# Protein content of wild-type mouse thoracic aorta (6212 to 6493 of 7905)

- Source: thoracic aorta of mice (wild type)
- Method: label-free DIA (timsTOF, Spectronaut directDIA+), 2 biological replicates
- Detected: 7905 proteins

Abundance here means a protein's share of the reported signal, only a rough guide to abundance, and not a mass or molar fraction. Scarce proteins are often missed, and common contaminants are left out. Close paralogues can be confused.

6212. Mocos Molybdenum cofactor sulfurase; 3.7 ppm
6213. Poldip3 Polymerase delta-interacting protein 3; 3.7 ppm
6214. Meltf Melanotransferrin; 3.7 ppm
6215. Extl3 Exostosin-like 3; 3.7 ppm
6216. Hs2st1 Heparan sulfate 2-O-sulfotransferase 1; 3.7 ppm
6217. Ggh Gamma-glutamyl hydrolase; 3.7 ppm
6218. Zfp91 E3 ubiquitin-protein ligase ZFP91; 3.7 ppm
6219. Gimap1 GTPase IMAP family member 1; 3.7 ppm
6220. Rhoj Rho-related GTP-binding protein RhoJ; 3.7 ppm
6221. Mid2 Probable E3 ubiquitin-protein ligase MID2; 3.6 ppm
6222. Arpp19 cAMP-regulated phosphoprotein 19; 3.6 ppm, detected in 1 of 2
6223. Kat8 Histone acetyltransferase KAT8; 3.6 ppm
6224. Ubqln1 Ubiquilin-1; 3.6 ppm
6225. Nfatc4 Nuclear factor of activated T-cells, cytoplasmic 4; 3.6 ppm
6226. Exd2 Exonuclease 3'-5' domain-containing protein 2; 3.6 ppm
6227. Cd84 SLAM family member 5; 3.6 ppm
6228. Vps37c Vacuolar protein sorting-associated protein 37C; 3.6 ppm
6229. Wdr36 WD repeat domain 36; 3.6 ppm
6230. Farp2 FERM, ARHGEF and pleckstrin domain-containing protein 2; 3.6 ppm
6231. Smg7 Nonsense-mediated mRNA decay factor SMG7; 3.6 ppm
6232. Tcf7l2 Transcription factor 7 like 2, T cell specific, HMG box; 3.6 ppm, detected in 1 of 2
6233. Piezo1 Piezo-type mechanosensitive ion channel component 1; 3.6 ppm
6234. Phactr2 Phosphatase and actin regulator; 3.6 ppm
6235. Lsm1 U6 snRNA-associated Sm-like protein LSm1; 3.6 ppm, detected in 1 of 2
6236. Ighv1-55 Immunoglobulin heavy variable 1-55; 3.6 ppm
6237. 5031439G07Rik RIKEN cDNA 5031439G07 gene; 3.6 ppm
6238. Myorg Myogenesis-regulating glycosidase; 3.6 ppm
6239. Ercc4 DNA repair endonuclease XPF; 3.6 ppm
6240. Castor2 Cytosolic arginine sensor for mTORC1 subunit 2; 3.6 ppm
6241. Med24 Mediator of RNA polymerase II transcription subunit 24; 3.6 ppm
6242. Vat1l Synaptic vesicle membrane protein VAT-1 homolog-like; 3.6 ppm, detected in 1 of 2
6243. Strip2 Striatin-interacting proteins 2; 3.6 ppm, detected in 1 of 2
6244. Saa4 Serum amyloid A-4 protein; 3.6 ppm
6245. Vps37b Vacuolar protein sorting-associated protein 37B; 3.6 ppm
6246. Isg20l2 Interferon-stimulated 20 kDa exonuclease-like 2; 3.6 ppm
6247. Fhip1a FHF complex subunit HOOK-interacting protein 1A; 3.6 ppm
6248. Mcl1 Induced myeloid leukemia cell differentiation protein Mcl-1 homolog; 3.6 ppm
6249. Hpgd 15-hydroxyprostaglandin dehydrogenase [NAD(+)]; 3.6 ppm
6250. Zc3h13 Zinc finger CCCH domain-containing protein 13; 3.6 ppm
6251. Strbp Spermatid perinuclear RNA-binding protein; 3.6 ppm
6252. Foxred1 FAD-dependent oxidoreductase domain-containing protein 1; 3.6 ppm
6253. Gtf2h2 General transcription factor IIH subunit 2; 3.6 ppm
6254. Mthfd2l Bifunctional methylenetetrahydrofolate dehydrogenase/cyclohydrolase 2, mitochondrial; 3.6 ppm
6255. Mgat4a Alpha-1,3-mannosyl-glycoprotein 4-beta-N-acetylglucosaminyltransferase A; 3.6 ppm
6256. Krr1 KRR1 small subunit processome component homolog; 3.6 ppm
6257. Fam177a1 Protein FAM177A1; 3.6 ppm
6258. Cnot4 CCR4-NOT transcription complex subunit 4; 3.6 ppm
6259. Jmjd6 Bifunctional arginine demethylase and lysyl-hydroxylase JMJD6; 3.6 ppm
6260. Zfp36l1 mRNA decay activator protein ZFP36L1; 3.6 ppm, detected in 1 of 2
6261. Akap11 A kinase anchor protein 11; 3.6 ppm, detected in 1 of 2
6262. Lamtor1 Ragulator complex protein LAMTOR1; 3.6 ppm
6263. Ogfr Opioid growth factor receptor; 3.6 ppm
6264. Smndc1 Survival of motor neuron-related-splicing factor 30; 3.6 ppm
6265. Wdr41 WD repeat-containing protein 41; 3.6 ppm
6266. Tm7sf3 Transmembrane 7 superfamily member 3; 3.5 ppm
6267. Arid5b AT-rich interactive domain-containing protein 5B; 3.5 ppm
6268. Unc5c Netrin receptor UNC5C; 3.5 ppm
6269. Bbs5 BBSome complex member BBS5; 3.5 ppm
6270. Mrpl27 Large ribosomal subunit protein bL27m; 3.5 ppm, detected in 1 of 2
6271. Fam136a Protein FAM136A; 3.5 ppm
6272. Morc2a ATPase MORC2A; 3.5 ppm
6273. Zdhhc6 Palmitoyltransferase ZDHHC6; 3.5 ppm
6274. Lypla2 Acyl-protein thioesterase 2; 3.5 ppm, detected in 1 of 2
6275. Cyp1b1 Cytochrome P450 1B1; 3.5 ppm
6276. P2rx5 P2X purinoceptor 5; 3.5 ppm
6277. Cep250 Centrosome-associated protein CEP250; 3.5 ppm
6278. Rabepk Rab9 effector protein with kelch motifs; 3.5 ppm
6279. Plekhm2 Pleckstrin homology domain-containing family M member 2; 3.5 ppm
6280. Siae Sialate O-acetylesterase; 3.5 ppm
6281. Fez2 Fasciculation and elongation protein zeta-2; 3.5 ppm
6282. Tbx20 T-box transcription factor TBX20; 3.5 ppm, detected in 1 of 2
6283. Cd300ld3 CMRF35-like molecule 3; 3.5 ppm
6284. Nr2c1 Nuclear receptor subfamily 2 group C member 1; 3.5 ppm, detected in 1 of 2
6285. Large1 Xylosyl- and glucuronyltransferase LARGE1; 3.5 ppm
6286. Nab1 NGFI-A-binding protein 1; 3.5 ppm
6287. Snx15 Sorting nexin-15; 3.5 ppm
6288. Camk2a Calcium/calmodulin-dependent protein kinase type II subunit alpha; 3.5 ppm
6289. Snrnp27 U4/U6.U5 small nuclear ribonucleoprotein 27 kDa protein; 3.5 ppm
6290. Fbxo7 F-box only protein 7; 3.5 ppm
6291. Gjc1 Gap junction gamma-1 protein; 3.5 ppm
6292. Cyfip2 Cytoplasmic FMR1-interacting protein 2; 3.5 ppm
6293. Gata6 Transcription factor GATA-6; 3.5 ppm
6294. Zbtb38 Zinc finger and BTB domain-containing protein 38; 3.5 ppm
6295. Selenos Selenoprotein S; 3.5 ppm
6296. Parp14 Protein mono-ADP-ribosyltransferase PARP14; 3.5 ppm
6297. Slc35b1 Solute carrier family 35 member B1; 3.5 ppm
6298. Dpy19l3 Protein C-mannosyl-transferase DPY19L3; 3.5 ppm, detected in 1 of 2
6299. Fam8a1 Family with sequence similarity 8, member A1; 3.5 ppm
6300. Smdt1 Essential MCU regulator, mitochondrial; 3.5 ppm
6301. Gtf2e2 General transcription factor IIE subunit 2; 3.5 ppm
6302. Ascc2 Activating signal cointegrator 1 complex subunit 2; 3.4 ppm
6303. Dmac2l ATP synthase subunit s, mitochondrial; 3.4 ppm, detected in 1 of 2
6304. Tpd52 Tumor protein D52; 3.4 ppm
6305. Herc2 E3 ubiquitin-protein ligase HERC2; 3.4 ppm
6306. Bfar Bifunctional apoptosis regulator; 3.4 ppm
6307. Mrpl35 Large ribosomal subunit protein bL35m; 3.4 ppm
6308. Snip1 Smad nuclear-interacting protein 1; 3.4 ppm
6309. Thada tRNA (32-2'-O)-methyltransferase regulator THADA; 3.4 ppm
6310. Them4 Acyl-coenzyme A thioesterase THEM4; 3.4 ppm
6311. Cdyl Chromodomain Y-like protein; 3.4 ppm
6312. Atg13 Autophagy-related protein 13; 3.4 ppm
6313. Mrps22 Small ribosomal subunit protein mS22; 3.4 ppm
6314. Spast Spastin; 3.4 ppm
6315. Med14 Mediator of RNA polymerase II transcription subunit 14; 3.4 ppm
6316. Fkbp1b Peptidyl-prolyl cis-trans isomerase FKBP1B; 3.4 ppm
6317. Slc7a5 Large neutral amino acids transporter small subunit 1; 3.4 ppm
6318. Wdr59 GATOR2 complex protein WDR59; 3.4 ppm
6319. Polr3d DNA-directed RNA polymerase III subunit RPC4; 3.4 ppm
6320. Lrch2 Leucine-rich repeat and calponin homology domain-containing protein 2; 3.4 ppm
6321. F7 Coagulation factor VII; 3.4 ppm
6322. Slc35e1 Solute carrier family 35 member E1; 3.4 ppm
6323. Mcrs1 Microspherule protein 1; 3.4 ppm
6324. Evi5l Ecotropic viral integration site 5 like; 3.4 ppm
6325. Steep1 STING ER exit protein; 3.4 ppm
6326. Ift74 Intraflagellar transport protein 74 homolog; 3.4 ppm
6327. Serpini1 Neuroserpin; 3.4 ppm
6328. Cul9 Cullin-9; 3.4 ppm
6329. Nol11 Nucleolar protein 11; 3.4 ppm
6330. Carnmt1 Carnosine N-methyltransferase; 3.4 ppm
6331. Znf592 Zinc finger protein 592; 3.4 ppm
6332. Patl1 Protein PAT1 homolog 1; 3.4 ppm
6333. Myo1b Unconventional myosin-Ib; 3.4 ppm, detected in 1 of 2
6334. Tbp TATA-box-binding protein; 3.4 ppm
6335. Aars2 Alanine--tRNA ligase, mitochondrial; 3.4 ppm
6336. Mpig6b Megakaryocyte and platelet inhibitory receptor G6b; 3.4 ppm, detected in 1 of 2
6337. Gipc3 PDZ domain-containing protein GIPC3; 3.4 ppm
6338. Riox2 Ribosomal oxygenase 2; 3.4 ppm
6339. Gpn1 GPN-loop GTPase 1; 3.4 ppm
6340. Epg5 Ectopic P granules protein 5 homolog; 3.3 ppm, detected in 1 of 2
6341. Tpk1 Thiamine pyrophosphokinase 1; 3.3 ppm, detected in 1 of 2
6342. Pomgnt1 Protein O-linked-mannose beta-1,2-N-acetylglucosaminyltransferase 1; 3.3 ppm
6343. Tmem263 Transmembrane protein 263; 3.3 ppm
6344. Snrpc U1 small nuclear ribonucleoprotein C; 3.3 ppm
6345. Shank3 SH3 and multiple ankyrin repeat domains protein 3; 3.3 ppm
6346. Kdm2a [histone H3]-dimethyl-L-lysine(36) demethylase; 3.3 ppm
6347. Hid1 Protein HID1; 3.3 ppm
6348. Igkv4-63 Immunoglobulin kappa variable 4-63; 3.3 ppm
6349. Slc6a9 Sodium- and chloride-dependent glycine transporter 1; 3.3 ppm
6350. Tm2d3 TM2 domain-containing protein 3; 3.3 ppm
6351. Dcaf5 DDB1- and CUL4-associated factor 5; 3.3 ppm
6352. Trmt11 tRNA (guanine(10)-N(2))-methyltransferase TRMT11; 3.3 ppm
6353. Dnajc17 DnaJ homolog subfamily C member 17; 3.3 ppm
6354. Atg12 Ubiquitin-like protein ATG12; 3.3 ppm, detected in 1 of 2
6355. Pitpnc1 Cytoplasmic phosphatidylinositol transfer protein 1; 3.3 ppm
6356. Zfand1 AN1-type zinc finger protein 1; 3.3 ppm
6357. Zc3h14 Zinc finger CCCH domain-containing protein 14; 3.3 ppm, detected in 1 of 2
6358. Smg6 Telomerase-binding protein EST1A; 3.3 ppm, detected in 1 of 2
6359. Srek1 Splicing regulatory glutamine/lysine-rich protein 1; 3.3 ppm
6360. Bod1l Biorientation of chromosomes in cell division protein 1-like 1; 3.3 ppm
6361. Klhdc4 Kelch domain containing 4; 3.3 ppm
6362. Phf14 PHD finger protein 14; 3.3 ppm
6363. Actr3b Actin-related protein 3B; 3.3 ppm
6364. Acsm3 Acyl-coenzyme A synthetase ACSM3, mitochondrial; 3.3 ppm
6365. Dmap1 DNA methyltransferase 1-associated protein 1; 3.3 ppm
6366. Tnfsf12 Tumor necrosis factor ligand superfamily member 12; 3.3 ppm
6367. Mau2 MAU2 chromatid cohesion factor homolog; 3.3 ppm
6368. Fbxw2 F-box/WD repeat-containing protein 2; 3.3 ppm
6369. Ldb1 LIM domain-binding protein 1; 3.3 ppm
6370. Tmem179b Transmembrane protein 179B; 3.3 ppm
6371. Slc25a17 Peroxisomal membrane protein PMP34; 3.3 ppm
6372. Ubl3 Ubiquitin-like protein 3; 3.3 ppm
6373. Acp5 Tartrate-resistant acid phosphatase type 5; 3.3 ppm, detected in 1 of 2
6374. Grem2 Gremlin-2; 3.3 ppm
6375. Trmt6 tRNA (adenine(58)-N(1))-methyltransferase non-catalytic subunit TRM6; 3.3 ppm
6376. Sdc4 Syndecan-4; 3.3 ppm, detected in 1 of 2
6377. Bcan Brevican core protein; 3.3 ppm, detected in 1 of 2
6378. Tead3 Transcriptional enhancer factor TEF-5; 3.3 ppm
6379. Mapk8 Mitogen-activated protein kinase 8; 3.3 ppm
6380. Sirt3 NAD-dependent protein deacetylase sirtuin-3; 3.3 ppm
6381. Rel Proto-oncogene c-Rel; 3.3 ppm
6382. 2310061I04Rik RIKEN cDNA 2310061I04 gene; 3.3 ppm, detected in 1 of 2
6383. Cpeb4 Cytoplasmic polyadenylation element-binding protein 4; 3.3 ppm
6384. Baiap2 BAR/IMD domain-containing adapter protein 2; 3.3 ppm
6385. Tcaf1 TRPM8 channel-associated factor 1; 3.3 ppm
6386. Foxo1 Forkhead box protein O1; 3.3 ppm
6387. Pcnx3 Pecanex-like protein 3; 3.3 ppm
6388. Fitm1 Fat storage-inducing transmembrane protein 1; 3.3 ppm, detected in 1 of 2
6389. Pigg Phosphatidylinositol glycan anchor biosynthesis, class G; 3.3 ppm
6390. Clec2d C-type lectin domain family 2 member D; 3.3 ppm
6391. Ighv3-1 Immunoglobulin heavy variable 3-1; 3.3 ppm, detected in 1 of 2
6392. Ppp3cc Serine/threonine-protein phosphatase 2B catalytic subunit gamma isoform; 3.3 ppm
6393. Gramd4 GRAM domain-containing protein 4; 3.3 ppm
6394. Tmcc1 Transmembrane and coiled-coil domains protein 1; 3.3 ppm
6395. Amt Aminomethyltransferase, mitochondrial; 3.2 ppm
6396. Lcat Phosphatidylcholine-sterol acyltransferase; 3.2 ppm
6397. Upk3b Uroplakin-3b; 3.2 ppm
6398. Ift70b Intraflagellar transport protein 70B; 3.2 ppm, detected in 1 of 2
6399. Mcm3ap Germinal-center associated nuclear protein; 3.2 ppm
6400. Tm6sf1 Transmembrane 6 superfamily member 1; 3.2 ppm
6401. Zdhhc5 Palmitoyltransferase ZDHHC5; 3.2 ppm
6402. C5ar1 C5a anaphylatoxin chemotactic receptor 1; 3.2 ppm
6403. Dnajc16 DnaJ homolog subfamily C member 16; 3.2 ppm
6404. Rnf146 E3 ubiquitin-protein ligase RNF146; 3.2 ppm
6405. Smyd3 Histone-lysine N-methyltransferase SMYD3; 3.2 ppm
6406. Tmf1 TATA element modulatory factor; 3.2 ppm
6407. Rassf3 Ras association domain-containing protein 3; 3.2 ppm
6408. Foxo3 Forkhead box protein O3; 3.2 ppm
6409. Clpp ATP-dependent Clp protease proteolytic subunit, mitochondrial; 3.2 ppm
6410. Tek Angiopoietin-1 receptor; 3.2 ppm
6411. Nt5dc2 5'-nucleotidase domain containing 2; 3.2 ppm
6412. Mettl24 Probable methyltransferase-like protein 24; 3.2 ppm, detected in 1 of 2
6413. Paxbp1 PAX3- and PAX7-binding protein 1; 3.2 ppm
6414. Pklr Pyruvate kinase PKLR; 3.2 ppm
6415. Rin1 Ras and Rab interactor 1; 3.2 ppm
6416. Fen1 Flap endonuclease 1; 3.2 ppm
6417. Mrpl48 Large ribosomal subunit protein mL48; 3.2 ppm
6418. Tprkb EKC/KEOPS complex subunit Tprkb; 3.2 ppm
6419. Cuta Protein CutA; 3.2 ppm
6420. Mitd1 MIT domain-containing protein 1; 3.2 ppm
6421. Efs Embryonal Fyn-associated substrate; 3.2 ppm
6422. Siah1a/Siah1b E3 ubiquitin-protein ligase SIAH1A; 3.2 ppm
6423. Npr3 Atrial natriuretic peptide receptor 3; 3.2 ppm
6424. Tfcp2 Alpha-globin transcription factor CP2; 3.2 ppm
6425. Ak4 Adenylate kinase 4, mitochondrial; 3.2 ppm
6426. Rapgef1 CRK SH3-binding GNRP; 3.2 ppm
6427. Trpm4 Transient receptor potential cation channel subfamily M member 4; 3.2 ppm
6428. Ece2/Eef1akmt4-Ece2 Endothelin-converting enzyme 2; 3.2 ppm
6429. Mrps33 Small ribosomal subunit protein mS33; 3.2 ppm
6430. Neu1 Sialidase-1; 3.2 ppm
6431. Vav1 Proto-oncogene vav; 3.2 ppm
6432. Abhd17a Alpha/beta hydrolase domain-containing protein 17A; 3.2 ppm
6433. Prrc2b Proline-rich coiled-coil 2B; 3.2 ppm
6434. Isca2 Iron-sulfur cluster assembly 2 homolog, mitochondrial; 3.2 ppm
6435. Pex5 Peroxisomal targeting signal 1 receptor; 3.2 ppm
6436. Zhx1 Zinc fingers and homeoboxes protein 1; 3.1 ppm
6437. Med20 Mediator of RNA polymerase II transcription subunit 20; 3.1 ppm
6438. Mtmr11 Myotubularin-related protein 11; 3.1 ppm
6439. Arsk Arylsulfatase K; 3.1 ppm
6440. Rem1 GTP-binding protein REM 1; 3.1 ppm
6441. Sbk2 Serine/threonine-protein kinase SBK2; 3.1 ppm, detected in 1 of 2
6442. Med1 Mediator of RNA polymerase II transcription subunit 1; 3.1 ppm
6443. Nde1 Nuclear distribution protein nudE homolog 1; 3.1 ppm
6444. Tex2 Testis-expressed protein 2; 3.1 ppm
6445. Slc1a4 Neutral amino acid transporter A; 3.1 ppm
6446. Zbtb4 Zinc finger and BTB domain-containing protein 4; 3.1 ppm
6447. Slc24a3 Sodium/potassium/calcium exchanger 3; 3.1 ppm
6448. Glyctk Glycerate kinase; 3.1 ppm, detected in 1 of 2
6449. Sec14l1 SEC14-like protein 1; 3.1 ppm
6450. Sp3 Transcription factor Sp3; 3.1 ppm
6451. Crim1 Cysteine-rich motor neuron 1 protein; 3.1 ppm
6452. Smad5 Mothers against decapentaplegic homolog 5; 3.1 ppm
6453. Terf2ip Telomeric repeat-binding factor 2-interacting protein 1; 3.1 ppm
6454. Akap10 A-kinase anchor protein 10, mitochondrial; 3.1 ppm
6455. Ciao3 Cytosolic iron-sulfur assembly component 3; 3.1 ppm
6456. Tor2a Torsin-2A; 3.1 ppm
6457. Crppa D-ribitol-5-phosphate cytidylyltransferase; 3.1 ppm, detected in 1 of 2
6458. Agtpbp1 Cytosolic carboxypeptidase 1; 3.1 ppm
6459. Pold3 DNA polymerase delta subunit 3; 3.1 ppm
6460. Rbbp6 E3 ubiquitin-protein ligase RBBP6; 3.1 ppm
6461. Ubash3b Ubiquitin-associated and SH3 domain-containing protein B; 3.1 ppm
6462. Nab2 NGFI-A-binding protein 2; 3.1 ppm, detected in 1 of 2
6463. Hps5 BLOC-2 complex member HPS5; 3.1 ppm
6464. Hsd17b7 3-keto-steroid reductase/17-beta-hydroxysteroid dehydrogenase 7; 3.1 ppm
6465. Nek3 Serine/threonine-protein kinase Nek3; 3.1 ppm, detected in 1 of 2
6466. Tent4b Terminal nucleotidyltransferase 4B; 3.1 ppm
6467. Psmg3 Proteasome assembly chaperone 3; 3.1 ppm
6468. Rbm12b2/Rbm12b1 RNA-binding protein 12B-B; 3.1 ppm
6469. Kdm2b Lysine-specific demethylase 2B; 3.1 ppm
6470. Slc35a1 CMP-sialic acid transporter; 3.1 ppm
6471. Ddx24 ATP-dependent RNA helicase DDX24; 3.1 ppm
6472. Akap1 A-kinase anchor protein 1, mitochondrial; 3.1 ppm
6473. Cadm3 Cell adhesion molecule 3; 3.1 ppm
6474. Spout1 28S rRNA (uridine-N(3))-methyltransferase; 3.1 ppm, detected in 1 of 2
6475. Ap4e1 AP-4 complex subunit epsilon-1; 3.1 ppm
6476. Nme4 Nucleoside diphosphate kinase, mitochondrial; 3.1 ppm, detected in 1 of 2
6477. Mbd1 Methyl-CpG-binding domain protein 1; 3.1 ppm
6478. Mrm1 rRNA methyltransferase 1, mitochondrial; 3 ppm
6479. Pan3 PAN2-PAN3 deadenylation complex subunit Pan3; 3 ppm
6480. Lrrc1 Leucine-rich repeat-containing protein 1; 3 ppm
6481. Fdft1 Squalene synthase; 3 ppm
6482. Maco1 Macoilin; 3 ppm
6483. Pik3r2 Phosphatidylinositol 3-kinase regulatory subunit beta; 3 ppm
6484. Psd3 PH and SEC7 domain-containing protein 3; 3 ppm
6485. Znf148 Zinc finger protein 148; 3 ppm
6486. Nsun6 tRNA (cytosine(72)-C(5))-methyltransferase NSUN6; 3 ppm
6487. Camk1d Calcium/calmodulin-dependent protein kinase type 1D; 3 ppm
6488. Mepce 7SK snRNA methylphosphate capping enzyme; 3 ppm
6489. Ppip5k2 Inositol hexakisphosphate and diphosphoinositol-pentakisphosphate kinase 2; 3 ppm
6490. Nsmce2 E3 SUMO-protein ligase NSE2; 3 ppm
6491. B3galt6 Beta-1,3-galactosyltransferase 6; 3 ppm
6492. Kptn KICSTOR complex protein kaptin; 3 ppm
6493. Nvl Nuclear valosin-containing protein-like; 3 ppm